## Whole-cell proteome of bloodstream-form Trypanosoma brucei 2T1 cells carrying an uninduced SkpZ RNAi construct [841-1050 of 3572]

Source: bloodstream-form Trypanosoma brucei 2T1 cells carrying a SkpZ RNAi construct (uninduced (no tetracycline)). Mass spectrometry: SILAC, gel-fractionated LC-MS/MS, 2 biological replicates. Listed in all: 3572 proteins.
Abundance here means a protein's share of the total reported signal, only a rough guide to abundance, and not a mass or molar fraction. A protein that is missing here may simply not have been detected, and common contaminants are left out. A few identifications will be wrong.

| Gene | Protein name | Share (ppm) |
| --- | --- | --- |
| Tb927.10.13860 | GPI-anchor transamidase subunit 8 (GPI8) | 120 |
| Tb927.8.5240 | Domain of unknown function DUF221, putative | 120 |
| Tb927.11.11460 | Mitochondrial import receptor subunit ATOM69 | 120 |
| Tb927.8.2200 | terbinafine resistance locus protein (yip1), putative | 120 |
| Tb927.7.1670 | Eukaryotic translation initiation factor 4E type 6 | 120 |
| Tb927.11.15870 | hypothetical protein, conserved | 120 |
| Tb927.10.3280 | 60S ribosomal proteins L38, putative | 120 |
| Tb927.11.1620 | hypothetical protein, conserved | 120 |
| Tb927.9.9290 | polyadenylate-binding protein 1 | 120 |
| Tb927.3.5010 | hypothetical protein, conserved | 120 |
| Tb927.5.2290 | ATP-dependent RNA helicase, putative | 120 |
| Tb927.7.1790 | Adenine phosphoribosyltransferase, putative | 120 |
| Tb927.6.2640 | importin alpha subunit, putative | 120 |
| Tb927.11.10070 | Bromodomain, putative | 120 |
| Tb927.11.16030 | proteasome regulatory non-ATP-ase subunit 7 | 120 |
| Tb927.6.3150 | Hydin | 120 |
| Tb927.8.4810 | prohibitin 1 | 120 |
| Tb927.11.9610 | eukaryotic translation initiation factor 3 subunit i | 120 |
| Tb927.11.6330 | 6-phosphogluconolactonase | 120 |
| Tb11.v5.0540 | amino acid transporter 8, putative | 110 |
| Tb927.10.6640 | transmembrane emp24 domain-containing protein | 110 |
| Tb927.11.9470 | ADP-ribosylation factor GTPase activating protein, putative | 110 |
| Tb927.1.3000 | amidohydrolase, putative | 110 |
| Tb927.7.4460 | von Willebrand factor type A domain containing protein, putative | 110 |
| Tb927.11.2670 | Nucleoporin NUP59 | 110 |
| Tb927.11.16090 | Outer dynein arm docking complex protein 2, putative | 110 |
| Tb927.10.10610 | protein tyrosine phosphatase, putative | 110 |
| Tb927.7.5340 | cAMP response protein 3 | 110 |
| Tb927.8.8280 | hypothetical protein, conserved | 110 |
| Tb927.9.6530 | hypothetical protein | 110 |
| Tb927.11.15230 | cytosolic coat protein, putative | 110 |
| Tb927.1.2120 | Calpain-like protein CALP1.3 | 110 |
| Tb927.6.1470 | hypothetical protein, conserved | 110 |
| Tb927.3.3180 | Nucleoporin NUP98 | 110 |
| Tb927.11.7150 | NGG1 interacting factor 3-like | 110 |
| Tb927.11.14140 | ethanolamine-phosphate cytidylyltransferase | 110 |
| Tb927.7.5680 | deoxyribose-phosphate aldolase, putative | 110 |
| Tb927.10.12940 | predicted zinc finger protein | 110 |
| Tb927.10.6310 | major vault protein, putative | 110 |
| Tb927.10.7880 | Sperm tail/Sperm tail C-terminal domain containing protein, putative | 110 |
| Tb927.7.1420 | hypothetical protein, conserved | 110 |
| Tb927.8.650 | cation-transporting ATPase, putative | 110 |
| Tb927.6.4760 | T-complex protein 11, putative | 110 |
| Tb927.7.4900 | 5-3 exoribonuclease A | 110 |
| Tb927.8.2050 | GDP-mannose pyrophosphorylase | 110 |
| Tb927.10.14030 | hypothetical protein, conserved | 110 |
| Tb927.2.3880 | heterogeneous nuclear ribonucleoproteins F/H homologue | 110 |
| Tb927.7.5940 | Protein Associated with Differentiation | 110 |
| Tb927.2.3800 | guide RNA associated protein 1 | 110 |
| Tb927.11.12540 | leucine-rich repeat protein (LRRP), putative | 110 |
| Tb927.7.4470 | hypothetical protein, conserved | 110 |
| Tb927.5.1930 | signal peptidase subunit, putative | 110 |
| Tb927.7.2300 | Nucleoporin NUP132 | 110 |
| Tb927.10.15350 | histone H3 variant V | 110 |
| Tb927.8.6910 | cyclophilin, putative | 110 |
| Tb927.1.3110 | soluble N-ethylmaleimide sensitive factor (NSF) attachment protein, putative | 110 |
| Tb927.8.4580 | Basal body protein | 110 |
| Tb927.11.12150 | flagellar pocket cytoskeletal protein bilbo1 | 110 |
| Tb927.5.2770 | SET domain containing protein, putative | 110 |
| Tb927.2.2670 | histone H4 variant | 100 |
| Tb927.11.14330 | HECT-domain (ubiquitin-transferase), putative | 100 |
| Tb927.5.520 | stomatin-like protein, putative | 100 |
| Tb927.11.15030 | small GTPase | 100 |
| Tb927.2.3780 | translation initiation factor IF-2, putative | 100 |
| Tb927.11.6130 | SKP1-like protein | 100 |
| Tb927.8.2250 | Fungal tRNA ligase phosphodiesterase domain containing protein, putative | 100 |
| Tb927.11.13180 | Present in the outer mitochondrial membrane proteome 10 | 100 |
| Tb927.10.790 | vesicle-associated membrane protein, putative | 100 |
| Tb927.10.3560 | arginine N-methyltransferase, putative | 100 |
| Tb927.11.10780 | Voltage-dependent anion channel, putative | 100 |
| Tb927.8.5330 | tyrosyl/methionyl-tRNA synthetase, putative | 100 |
| Tb927.6.1260 | proteasome beta-1 subunit, putative | 100 |
| Tb927.8.730 | nucleolar RNA-binding protein, putative | 100 |
| Tb927.7.5580 | cell cycle associated protein MOB1-B | 100 |
| Tb927.4.3890 | ATP-dependent RNA helicase, putative | 100 |
| Tb927.11.10760 | kinesin-D | 100 |
| Tb927.10.16110 | component of motile flagella 1 | 100 |
| Tb927.4.2110 | protein phosphatase 2C, putative | 100 |
| Tb927.2.2120 | Serine/threonine-protein kinase NEK22, putative | 100 |
| Tb927.9.11850 | structural maintenance of chromosome 1, putative | 100 |
| Tb927.9.7000 | methyltransferase domain containing protein, putative | 100 |
| Tb11.02.5420b | NADPH-cytochrome p450 reductase, putative | 100 |
| Tb927.11.5300 | Kinesin-13 3, putative | 100 |
| Tb927.11.5140 | ubiquitin carboxyl-terminal hydrolase, putative | 100 |
| Tb927.7.6260 | TPR repeat, putative | 100 |
| Tb927.10.5300 | eukaryotic translation initiation factor 6 (eIF-6), putative | 100 |
| Tb927.7.1910 | pyridoxal phosphate containing glycine decarboxylase, putative | 100 |
| Tb927.7.210 | Proline dehydrogenase, mitochondrial | 100 |
| Tb927.5.1470 | NADH-cytochrome b5 reductase, putative | 100 |
| Tb927.2.5810 | Holliday-junction resolvase-like of SPT6/SH2 domain containing protein, putative | 100 |
| Tb927.7.570 | prefoldin, putative | 99 |
| Tb927.3.1110 | Putative intraflagellar transport protein A1 | 98 |
| Tb927.1.4050 | ser/thr protein phosphatase, putative | 98 |
| Tb927.6.2340 | prefoldin subunit, putative | 98 |
| Tb927.8.8150 | C2 domain containing protein, putative | 97 |
| Tb927.4.750 | 50S ribosomal protein L7Ae, putative | 97 |
| Tb927.6.2460 | ubiquitin fusion degradation protein 2, putative | 97 |
| Tb927.8.1840 | Sec7 domain containing protein, putative | 97 |
| Tb927.11.8090 | protein phosphatase 1, putative | 97 |
| Tb927.4.660 | hypothetical protein, conserved | 97 |
| Tb927.2.4810 | Component of motile flagella 5 | 97 |
| Tb927.8.1210 | hypothetical protein, conserved | 97 |
| Tb927.8.4060 | Flagellum adhesion protein 2, putative | 96 |
| Tb927.7.2390 | Tripartite attachment complex protein 102 | 96 |
| Tb927.10.2490 | glucose-6-phosphate 1-dehydrogenase | 96 |
| Tb927.7.2260 | SEP domain containing protein, putative | 96 |
| Tb927.3.1590 | mitochondrial RNA binding complex 1 subunit | 95 |
| Tb927.10.8780 | AAA domain containing protein, putative | 95 |
| Tb927.11.13920 | kinesin-II 85 Kd subunit, putative | 95 |
| Tb927.3.3900 | carnitine O-palmitoyltransferase II, putative | 95 |
| Tb927.8.7720 | hypothetical protein, conserved | 95 |
| Tb927.11.13670 | hypothetical protein, conserved | 95 |
| Tb927.10.13280 | hypothetical protein, conserved | 94 |
| Tb927.5.2930 | Mitochondrial ATP synthase subunit, putative | 94 |
| Tb927.10.15330 | CYTH domain containing protein, putative | 94 |
| Tb927.4.4040 | hypothetical protein, conserved | 93 |
| Tb927.10.3760 | vacuolar ATP synthase subunit d, putative | 93 |
| Tb927.10.840 | Flagellum attachment zone protein 6 | 92 |
| CFAP44 | Cilia- and flagella-associated protein 44 | 92 |
| Tb927.10.4000 | methylglutaconyl-CoA hydratase, mitochondrial precursor, putative | 92 |
| Tb927.1.4490 | acetyltransferase, putative | 92 |
| Tb927.10.6440 | phosphomannomutase | 92 |
| Tb927.9.12730 | chaperone protein DnaJ, putative | 91 |
| Tb927.10.10880 | ATP-binding cassette sub-family F member 1, putative | 91 |
| Tb927.7.3160 | Cytoplasmic dynein 1 heavy chain (DYNC1H1), putative | 91 |
| Tb927.10.2380 | Tetratricopeptide repeat, putative | 91 |
| Tb927.8.5250 | delta-coat protein, putative | 91 |
| Tb927.11.5050 | fumarate hydratase, class I | 91 |
| Tb927.7.3630 | TPR-repeat-containing chaperone protein DNAJ, putative | 91 |
| Tb927.5.890 | oligosaccharyl transferase subunit, putative | 90 |
| Tb927.11.14950 | zinc finger protein 2 | 90 |
| Tb927.4.5310 | Repressor of differentiation kinase 2 | 90 |
| Tb927.6.4990 | mitochondrial ATP synthase delta chain | 90 |
| Tb927.5.3830 | Dihydroorotate dehydrogenase (fumarate) | 90 |
| Tb927.7.7330 | NADH dehydrogenase (ubiquinone) 1 alpha subcomplex subunit, putative | 89 |
| Tb927.6.2090 | pdz domain containing protein, putative | 89 |
| Tb927.6.1770 | kinesin, putative | 89 |
| Tb10.v4.0248 | EF-hand domain-containing protein | 89 |
| Tb927.8.7940 | receptor-type adenylate cyclase GRESAG 4, putative | 89 |
| Tb927.6.1990 | hypothetical protein, conserved | 89 |
| Tb927.9.14240 | Nucleoporin NUP82 | 89 |
| Tb927.8.1440 | maoC-like dehydratase, putative | 89 |
| Tb927.4.1740 | Component of motile flagella 41 | 88 |
| Tb927.11.3660 | dynein light chain Tctex-type, putative | 88 |
| Tb927.11.2270 | inner dynein arm I1 intermediate chain, axonemal | 88 |
| Tb927.10.12590 | hypothetical protein, conserved | 88 |
| Tb927.5.3510 | structural maintenance of chromosome 3 , putative | 88 |
| Tb927.7.190 | thimet oligopeptidase, putative | 87 |
| Tb927.3.3220 | RNA polymerase-associated protein CTR9, putative | 87 |
| Tb927.3.4040 | Ankyrin repeats (3 copies), putative | 87 |
| Tb927.3.1200 | hypothetical protein, conserved | 87 |
| Tb927.4.3350 | Carnosine N-methyltransferase, putative | 87 |
| Tb927.1.1380 | serine/threonine protein phosphatase 2A regulatory subunit, putative | 86 |
| Tb927.10.2620 | CS domain containing protein, putative | 86 |
| Tb927.8.2280 | Present in the outer mitochondrial membrane proteome 39-4 | 86 |
| Tb927.11.4860 | Ring finger domain containing protein, putative | 86 |
| Tb927.8.5880 | eukaryotic translation initiation factor 1A, putative | 85 |
| Tb927.6.5130 | 60S acidic ribosomal protein P2, putative | 85 |
| Tb927.5.4420 | nucleolar RNA helicase II, putative | 85 |
| Tb927.6.4950 | Protein mago nashi homolog | 84 |
| Tb927.10.13110 | Outer arm dynein light chain 7 | 84 |
| Tb927.9.13520 | Importin 1 | 84 |
| Tb927.3.3690 | flagellar radial spoke protein-like, putative | 84 |
| Tb927.8.6930 | serine/threonine-protein kinase NRKB, putative | 84 |
| Tb927.11.2860 | hypothetical protein, conserved | 83 |
| Tb927.9.13610 | helicase, putative | 83 |
| Tb927.10.8950 | kinetoplast-associated protein 4 isoform 1 | 83 |
| Tb927.10.4040 | 3-keto-dihydrosphingosine reductase | 83 |
| Tb927.7.3450 | protein I/6 | 83 |
| Tb927.9.14470 | ubiquitin carboxyl-terminal hydrolase, putative | 83 |
| Tb927.3.1670 | hypothetical protein, conserved | 83 |
| Tb927.10.740 | structural maintenance of chromosome 4, putative | 83 |
| Tb927.10.11590 | nicotinate phosphoribosyltransferase, putative | 83 |
| Tb927.10.7110 | Myo-inositol 1-phosphate synthase | 82 |
| Tb927.8.1510 | ATP-dependent RNA helicase DBP2B, putative | 82 |
| Tb927.7.1120 | trypanothione/tryparedoxin dependent peroxidase 1, cytosolic | 82 |
| Tb927.11.15990 | Nucleoporin NUP109 | 82 |
| Tb927.11.15680 | hypothetical protein, conserved | 82 |
| Tb927.10.13950 | tubulin-specific chaperone, putative | 81 |
| Tb927.5.2530 | RNA cytidine acetyltransferase | 81 |
| Tb927.8.570 | proteasome regulatory non-ATP-ase subunit 10 | 81 |
| Tb927.4.2880 | Nucleoporin NUP225 | 81 |
| Tb927.8.3550 | mitogen-activated protein kinase 3, putative | 81 |
| Tb927.10.1250 | Aminoacyl-tRNA editing domain containing protein, putative | 81 |
| Tb927.7.4390 | threonine synthase, putative | 81 |
| Tb927.10.2130 | Vps51/Vps67, putative | 81 |
| Tb927.11.5230 | hypothetical protein, conserved | 80 |
| Tb927.3.3460 | succinate dehydrogenase flavoprotein subunit, putative | 80 |
| Tb927.8.5510 | apurinic/apyrimidinic endonuclease, putative | 80 |
| Tb927.3.2475 | hypothetical protein | 80 |
| Tb927.8.1710 | protein phosphatase 2A, regulatory subunit B, putative | 79 |
| Tb927.4.1360 | Glucose-6-phosphate 1-epimerase, putative | 79 |
| Tb927.10.15000 | hypothetical protein, conserved | 79 |
| Tb927.10.11760 | pumilio/PUF RNA binding protein 6 | 79 |
| Tb927.11.3300 | Spindle assembly abnormal 4 | 79 |
| Tb927.4.5010 | calreticulin, putative | 79 |
| Tb927.11.3510 | hypothetical protein, conserved | 79 |
| Tb927.9.11640 | hypothetical protein, conserved | 79 |
| Tb927.8.1570 | Uncharacterised protein family (UPF0172), putative | 79 |
| Tb927.5.3970 | adenylate kinase, putative | 78 |
| Tb927.10.6490 | KIAA1430 homologue, putative | 78 |
| Tb927.5.2960 | phosphoribosylpyrophosphate synthetase, putative | 78 |
| Tb927.5.360 | 75 kDa invariant surface glycoprotein | 78 |
| Tb927.10.1230 | Enriched in surface-labeled proteome protein 23 | 78 |
| Tb927.10.7420 | bromodomain factor 2 protein, putative | 78 |
| Tb927.11.6420 | hypothetical protein, conserved | 78 |
| Tb927.11.10990 | methylthioribose-1-phosphate isomerase, putative | 78 |
| Tb927.6.1650 | single strand-specific nuclease, putative | 77 |
| Tb927.6.2170 | co-chaperone GrpE, putative | 77 |
| Tb927.10.8080 | Uncharacterized conserved protein (DUF2042), putative | 77 |